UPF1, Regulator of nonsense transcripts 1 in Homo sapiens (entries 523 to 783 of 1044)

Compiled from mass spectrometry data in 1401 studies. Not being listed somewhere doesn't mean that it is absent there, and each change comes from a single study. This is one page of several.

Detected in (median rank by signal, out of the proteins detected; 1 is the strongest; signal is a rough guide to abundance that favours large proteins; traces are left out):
22Rv1 cells	no. 1100 of 5100 (9 studies, middle half 700 to 1700)
adipose-derived stem cells	no. 860 of 3100 (1 study)
T47D cells	no. 1000 of 4300 (8 studies, middle half 410 to 1500)
pancreatic tumor epithelium	no. 880 of 3200 (1 study)
small airway	no. 800 of 2600 (1 study)
hepatic progenitor cells	no. 910 of 3400 (1 study)
naive B cells	no. 900 of 3300 (2 studies, 790 to 1000)
HCC38 cells	no. 490 of 960 (1 study)
interventricular septum	no. 1200 of 5400 (1 study)
SiHa cells	no. 600 of 1400 (1 study)
pluripotent stem cell-derived neurons	no. 1000 of 4100 (1 study)
NUGC cells	no. 750 of 2200 (1 study)
T cells	no. 970 of 3700 (7 studies, 680 to 1500)
glioblastoma stem cells	no. 860 of 2900 (2 studies, 350 to 1400)
HT-29 cells	no. 1400 of 7100 (6 studies, 410 to 1700)
3D bone model	no. 930 of 3300 (1 study)
middle temporal gyrus	no. 910 of 3200 (1 study)
HFE145 cells	no. 780 of 2400 (1 study)
IMR-90 cells	no. 1400 of 7500 (1 study)
OV81.2 cells	no. 1400 of 7200 (1 study)
H460 cells	no. 1100 of 4800 (2 studies, 760 to 1500)
OVCAR-3 cells	no. 1500 of 8700 (2 studies, 1400 to 1600)
KURAMOCHI cells	no. 1200 of 5100 (1 study)
CD3+ T cells	no. 910 of 3100 (1 study)
hCMEC/D3 cells	no. 1200 of 5500 (2 studies, 640 to 1800)
A375R cells	no. 1200 of 5600 (1 study)
H1975 cells	no. 900 of 3000 (1 study)
pancreas	no. 970 of 3600 (6 studies, 740 to 1900)
bone marrow mesenchymal stromal cells	no. 1100 of 4800 (2 studies, 1000 to 1300)
exocrine pancreas	no. 1200 of 5800 (2 studies, 1100 to 1400)
stem cell-derived cardiomyocyte aggregates	no. 1000 of 4000 (1 study)
differentiated neural progenitor cells	no. 1300 of 5900 (1 study)
RH36 cells	no. 1100 of 4300 (1 study)
HK-2 cells	no. 1100 of 4600 (2 studies, 530 to 1700)
hTERT-BJ-5ta fibroblasts	no. 800 of 2300 (1 study)
proximal tubular epithelial cells	no. 1300 of 6400 (1 study)
mature monocyte-derived dendritic cells (Homo sapiens with human herpesvirus 1)	no. 1000 of 3800 (1 study)
NCI-H292 cells	no. 750 of 2000 (1 study)
AML cells	no. 1300 of 5800 (4 studies, 580 to 1800)
HFF-1 cells	no. 1100 of 4700 (4 studies, 570 to 1600)
T2 cells	no. 1100 of 4700 (1 study)
thyroid	no. 760 of 2100 (2 studies)
regulatory T cells	no. 930 of 3100 (1 study)
NCI-H2030 cells	no. 1300 of 6500 (2 studies, 1200 to 1500)
HGEK-16 gingival keratinocytes (Homo sapiens with Aggregatibacter aphrophilus with Aggregatibacter actinomycetemcomitans)	no. 970 of 3300 (1 study)
limbal epithelial stem cells	no. 1100 of 4100 (1 study)
chronic lymphocytic leukemia cells	no. 1000 of 3800 (3 studies, 560 to 1700)
patient-derived tumoroids	no. 1400 of 6600 (1 study)
OMM2.3 cells	no. 970 of 3300 (1 study)
intrahepatic cholangiocarcinoma cell lines	no. 880 of 2700 (1 study)
THP-1 cells (Homo sapiens with Mycobacterium marinum)	no. 940 of 3100 (1 study)
leukemic stem/progenitor cells	no. 1500 of 7800 (1 study)
sensorimotor cortex	no. 970 of 3200 (1 study)
786-O cells	no. 740 of 1900 (2 studies, 680 to 800)
iPSC-derived cardiomyocytes	no. 1200 of 4600 (8 studies, middle half 1000 to 1400)
platelets	no. 1000 of 3500 (5 studies, 700 to 1300)
spleen	no. 970 of 3200 (1 study)
mobilized peripheral blood CD34+ cells	no. 1600 of 8300 (1 study)
HFE cells	no. 710 of 1700 (1 study)
colon mucosa	no. 1100 of 3700 (4 studies, 1000 to 1100)
C-33 A cells	no. 640 of 1400 (1 study)
brown adipocytes	no. 960 of 3100 (1 study)
WI-38 cells	no. 880 of 2500 (1 study)
stem cell-derived islets	no. 1200 of 4700 (1 study)
HGEK-16 gingival keratinocytes	no. 970 of 3100 (1 study)
CHLA-266 cells	no. 920 of 2700 (1 study)
HMEC-1 cells	no. 1000 of 3300 (1 study)
placental villi (Homo sapiens with Zika virus)	no. 1000 of 3200 (1 study)
cardiac organoids	no. 1300 of 5200 (2 studies, 1100 to 1500)
conventional CD4+ T cells	no. 960 of 3000 (1 study)
podocytes	no. 920 of 2700 (2 studies, 860 to 970)
articular chondrocytes	no. 1500 of 7200 (1 study)
CFPAC-1 cells	no. 830 of 2200 (2 studies, 670 to 1000)
colon goblet cells	no. 1500 of 6800 (1 study)
imBMEP-A cells	no. 1100 of 3500 (1 study)
kidney cortex	no. 1000 of 3100 (3 studies, 370 to 1600)
kidney	no. 1100 of 3900 (5 studies, 610 to 1900)
Hs 766T cells	no. 900 of 2400 (2 studies, 840 to 950)
MDA-MB-415 cells	no. 1200 of 4000 (1 study)
breast	no. 1200 of 4200 (4 studies, 670 to 2800)
triple-negative breast cancer cells	no. 870 of 2300 (1 study)
HGEK-16 gingival keratinocytes (Homo sapiens with Aggregatibacter actinomycetemcomitans)	no. 1100 of 3300 (1 study)
epidermis	no. 870 of 2300 (3 studies, 850 to 1200)
air-liquid interface bronchial epithelial cultures (Homo sapiens with Rhinovirus C)	no. 800 of 1900 (1 study)
mature monocyte-derived dendritic cells	no. 1100 of 3800 (1 study)
HGEK-16 gingival keratinocytes (Homo sapiens with Aggregatibacter aphrophilus)	no. 1100 of 3300 (1 study)
ReN-derived astrocytes	no. 890 of 2300 (1 study)
intestinal organoid monolayers (Homo sapiens with microbial community)	no. 1500 of 6300 (1 study)
placental villi	no. 1100 of 3200 (1 study)
SK-N-BE(2)-C cells	no. 1300 of 4700 (1 study)
liver metastasis	no. 1600 of 7000 (1 study)
HSC-6 cells	no. 1100 of 3200 (1 study)
double-positive cells	no. 1400 of 5800 (1 study)
SCC-25 cells	no. 1100 of 3300 (1 study)
CD8+ T cells	no. 960 of 2600 (3 studies, 890 to 970)
EBC-1 cells	no. 1600 of 7100 (1 study)
UMRC-2 cells	no. 920 of 2400 (1 study)
143B cells	no. 1300 of 4500 (1 study)
monocytes (Homo sapiens with Zika virus)	no. 1000 of 2800 (1 study)
neural progenitor cells	no. 1200 of 4000 (6 studies, 580 to 1400)
epithelium overlying fibroblastic foci	no. 960 of 2500 (1 study)
skin	no. 1100 of 3400 (9 studies, middle half 990 to 1200)
coronary artery smooth muscle cells	no. 1100 of 3600 (2 studies, 1100 to 1200)
transplanted colon organoids	no. 1300 of 4700 (1 study)
monocyte-derived mature dendritic cells (Homo sapiens with Human alphaherpesvirus 1)	no. 1200 of 3900 (1 study)
substantia nigra	no. 1400 of 5000 (2 studies, 1300 to 1400)
neurons	no. 1500 of 5800 (1 study)
BEAS-2B cells	no. 1400 of 5100 (2 studies, 1000 to 1700)
granulosa cells	no. 1200 of 4000 (4 studies, 800 to 1900)
thymus	no. 1100 of 3100 (1 study)
monocyte-derived dendritic cells	no. 890 of 2100 (1 study)
B cells	no. 1000 of 2900 (3 studies, 910 to 1500)
monocyte-derived mature dendritic cells	no. 1200 of 3900 (1 study)
ileum	no. 1200 of 3500 (1 study)
pluripotent stem cells	no. 1500 of 5600 (1 study)
MDA-MB-435 cells	no. 880 of 2000 (1 study)
thyroid gland	no. 1300 of 4100 (2 studies, 1000 to 1500)
patient-derived glioblastoma cells	no. 1300 of 4100 (1 study)
HEK293T cells (Homo sapiens with Human immunodeficiency virus 2)	no. 590 of 890 (1 study)
colon organoids	no. 1100 of 3300 (3 studies, 190 to 1400)
paraganglioma	no. 1200 of 3500 (1 study)
olfactory neuroepithelial cells	no. 1100 of 2900 (1 study)
iPSC-derived macrophages	no. 1300 of 4500 (4 studies, 1200 to 1900)
mature monocyte-derived dendritic cells (Homo sapiens with human herpesvirus 2)	no. 1200 of 3800 (1 study)
C3A cells	no. 1200 of 3400 (1 study)
BT12 cells	no. 980 of 2400 (1 study)
appendix	no. 900 of 2000 (1 study)
bone marrow	no. 1300 of 3800 (2 studies, 940 to 1600)
HEL cells	no. 1500 of 5500 (1 study)
right atrium	no. 1500 of 5200 (2 studies, 1100 to 1800)
HMC3 cells	no. 1800 of 8100 (2 studies, 1300 to 2400)
teratoma	no. 1200 of 3400 (1 study)
oocytes	no. 890 of 1900 (1 study)
OV231 cells	no. 1700 of 7200 (1 study)
blood neutrophils	no. 1300 of 3900 (8 studies, middle half 1200 to 1400)
coronary artery endothelial cells	no. 1300 of 3900 (4 studies, 450 to 1700)
SK-HEP-1 cells	no. 1200 of 3600 (1 study)
lung	no. 1200 of 3400 (9 studies, middle half 850 to 1600)
iPSC-derived dopaminergic neurons	no. 2000 of 8800 (1 study)
HCC1937 cells	no. 1300 of 4100 (1 study)
cardiac fibroblasts	no. 1200 of 3200 (2 studies, 790 to 1600)
premotor cortex	no. 1300 of 3700 (1 study)
pancreatic ductal adenocarcinoma cells	no. 800 of 1400 (1 study)
iPSC-derived endothelial cells	no. 1700 of 6700 (1 study)
BJ fibroblasts	no. 1100 of 2500 (1 study)
pancreatic stroma	no. 960 of 2000 (1 study)
esophagus	no. 1100 of 2800 (6 studies, 690 to 1900)
microglia	no. 1800 of 7200 (1 study)
kidney organoids	no. 1300 of 3800 (2 studies, 930 to 1800)
blood platelets	no. 1300 of 3700 (2 studies, 860 to 1800)
jejunal enteroids	no. 1800 of 6700 (1 study)
head and neck squamous cell carcinoma tumor	no. 2100 of 9200 (1 study)
exocrine pancreas parenchyma	no. 1100 of 2500 (1 study)
NLF cells	no. 1300 of 3600 (1 study)
meningioma	no. 1000 of 2100 (1 study)
metastatic pancreatic ductal adenocarcinoma tumor	no. 1800 of 7000 (1 study)
AMO-1 cells	no. 1400 of 3900 (2 studies, 1200 to 1600)
blastocyst	no. 1700 of 5800 (1 study)
Huh-7 Lunet cells	no. 1100 of 2700 (1 study)
intestinal epithelial cell monolayers	no. 1600 of 5500 (1 study)
NBL-S cells	no. 1400 of 3900 (1 study)
pelvis	no. 1600 of 5400 (1 study)
prostate	no. 1100 of 2500 (3 studies, 920 to 1200)
PEO1 cells	no. 1800 of 6300 (1 study)
fibroblastic foci	no. 1200 of 2700 (1 study)
visceral adipose tissue	no. 1100 of 2400 (2 studies)
white matter	no. 1600 of 5200 (2 studies, 780 to 2400)
tumor interstitial fluid	no. 1100 of 2200 (1 study)
SF188 cells	no. 1200 of 2800 (1 study)
BPH1 cells	no. 890 of 1600 (1 study)
cerebellum	no. 1400 of 3700 (4 studies, 970 to 1400)
monocyte-derived mature dendritic cells (Homo sapiens with Human alphaherpesvirus 2)	no. 1400 of 3900 (1 study)
pheochromocytoma cells	no. 1400 of 3600 (1 study)
HCT-15 cells	no. 1700 of 5900 (2 studies, 1000 to 2500)
rectal cancer	no. 1400 of 4000 (1 study)
skin-derived mast cells	no. 1500 of 4100 (1 study)
induced hepatocytes	no. 1800 of 5900 (1 study)
monocytes	no. 1200 of 2900 (4 studies, 1100 to 1900)
liver	no. 1600 of 4700 (20 studies, middle half 1200 to 1800)
epithelial cells	no. 1200 of 2900 (1 study)
LN-18 cells	no. 1100 of 2300 (1 study)
entorhinal cortex	no. 1600 of 4800 (1 study)
temporal cortex	no. 1600 of 4800 (2 studies, 1400 to 1900)
Huh7 xenograft tumor (Homo sapiens with Mus musculus)	no. 1500 of 4400 (1 study)
dermis	no. 1200 of 2500 (2 studies, 810 to 1500)
NUGC-4 cells	no. 1100 of 2300 (1 study)
skin mast cells	no. 1300 of 2900 (1 study)
bronchoalveolar lavage fluid	no. 1600 of 4600 (1 study)
A549-ACE2 cells (Homo sapiens with Severe acute respiratory syndrome-related coronavirus)	no. 1800 of 5700 (1 study)
upper respiratory tract swabs (Homo sapiens with Severe acute respiratory syndrome coronavirus 2)	no. 830 of 1200 (1 study)
left atrium	no. 1700 of 5300 (1 study)
CA1 region of hippocampus	no. 1700 of 5300 (1 study)
alveolar type 2 epithelial cells	no. 1200 of 2600 (1 study)
mammary xenograft tumor (Homo sapiens with Mus musculus)	no. 2200 of 8100 (1 study)
adipose tissue mast cells	no. 1300 of 3000 (1 study)
primary hepatocytes	no. 1800 of 5400 (2 studies, 1600 to 2000)
cerebral cortex	no. 1800 of 5500 (4 studies, 1100 to 2800)
aortic valve	no. 1500 of 3800 (1 study)
germinal vesicle oocytes	no. 1900 of 6000 (1 study)
neutrophils	no. 1400 of 3100 (4 studies, 450 to 1700)
intermediate monocytes	no. 1600 of 4100 (1 study)
sputum	no. 1200 of 2600 (1 study)
monocyte-derived macrophages	no. 1600 of 4300 (9 studies, middle half 1200 to 1900)
iPSC-derived midbrain progenitor cells	no. 2000 of 6700 (1 study)
pancreatic β-like cell spheroids	no. 1200 of 2400 (1 study)
hippocampus	no. 1600 of 4200 (3 studies, 1300 to 2300)
HFF cells infected with parasites (Toxoplasma gondii with Homo sapiens)	no. 1600 of 4000 (1 study)
brain	no. 1600 of 4500 (4 studies, 960 to 2200)
umbilical cord blood	no. 1200 of 2200 (1 study)
temporal lobe	no. 1500 of 3800 (1 study)
diffuse intrinsic pontine glioma cells	no. 1300 of 2600 (1 study)
prostate tumor orthograft (Homo sapiens with Mus musculus)	no. 1400 of 3000 (1 study)
adrenal medulla	no. 1200 of 2400 (1 study)
brain organoids (Homo sapiens with Oropouche virus)	no. 1800 of 5200 (1 study)
carotid artery	no. 1200 of 2200 (1 study)
CuFi-5 cells	no. 1500 of 3700 (1 study)
metastatic tumor	no. 1200 of 2100 (1 study)
olfactory bulb	no. 1400 of 3000 (2 studies, 1100 to 1700)
HFF-1 cells (Homo sapiens with Monkeypox virus)	no. 1400 of 3000 (1 study)
QH cells	no. 1500 of 3500 (1 study)
perirhinal cortex	no. 1800 of 4900 (1 study)
stratum corneum	no. 1500 of 3500 (1 study)
bone marrow mesenchymal progenitor cells	no. 1500 of 3500 (1 study)
iPSC-derived midbrain dopaminergic neurons	no. 2200 of 6800 (2 studies, 2000 to 2400)
pancreatic cancer cell lines	no. 1600 of 3500 (1 study)
left ventricle myocardium	no. 1400 of 2800 (1 study)
vertebra	no. 2000 of 5700 (1 study)
cardiac microtissue	no. 1600 of 3300 (1 study)
CD4+ CAR-T cells	no. 1900 of 5100 (1 study)
melanoma tumor	no. 1400 of 2700 (1 study)
cortical neurons	no. 1300 of 2200 (1 study)
CD8+ T cell clones	no. 1500 of 2800 (1 study)
lung alveoli	no. 1200 of 1700 (1 study)
OMM2.5 cells	no. 1600 of 3400 (1 study)
olfactory mucosa	no. 1600 of 3300 (1 study)
ascending colon	no. 1300 of 2300 (1 study)
cultured adipocytes	no. 2200 of 6000 (1 study)
1411H cells	no. 1300 of 2100 (1 study)
seminal vesicle	no. 1200 of 1800 (1 study)
vertebra bone marrow	no. 2100 of 5400 (1 study)
hepatocytes	no. 1700 of 3500 (7 studies, 1000 to 2300)
pancreatic tumor stroma	no. 1300 of 1900 (1 study)
circulating osteoprogenitor cells	no. 1600 of 2900 (1 study)
anterior lens capsule	no. 2200 of 5500 (1 study)
pelvis bone marrow	no. 2200 of 5500 (1 study)
colon submucosa/wall	no. 1600 of 3000 (1 study)
occipital cortex	no. 1800 of 3800 (1 study)
parietal cortex	no. 1800 of 3700 (1 study)
jejunal mucosa	no. 2400 of 6400 (1 study)
placenta	no. 1500 of 2500 (1 study)
H1944 cells	no. 1600 of 2700 (1 study)
tumor-associated macrophages	no. 2100 of 4700 (2 studies, 1800 to 2400)
subcutaneous adipose tissue	no. 1900 of 3900 (3 studies, 1200 to 2000)
HepaRG cells	no. 1500 of 2300 (2 studies, 1400 to 1600)
esophageal epithelium	no. 1500 of 2500 (1 study)
IMR-32 cells	no. 1800 of 3200 (1 study)
left ventricle	no. 2200 of 5000 (5 studies, 1700 to 2900)
sperm	no. 2200 of 5000 (5 studies, 620 to 2700)
femoral artery	no. 1900 of 3600 (1 study)
hepatocyte spheroids	no. 1800 of 3200 (3 studies, 1700 to 2100)
nasal mucosa	no. 2000 of 4000 (1 study)